**NP_001006578.2 – succinyl-CoA:3-ketoacid coenzyme A transferase 1, mitochondrial in Gallus gallus**

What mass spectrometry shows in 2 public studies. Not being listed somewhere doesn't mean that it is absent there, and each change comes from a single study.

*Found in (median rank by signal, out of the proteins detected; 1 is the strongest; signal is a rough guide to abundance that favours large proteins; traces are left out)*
DF-1 cells [no. 460 of 2800 (1 study)]
DF-1 cells (Gallus gallus with Infectious bursal disease virus) [no. 600 of 2900 (1 study)]
upper beak epithelium [no. 570 of 1500 (1 study)]
egg tooth [no. 780 of 1400 (1 study)]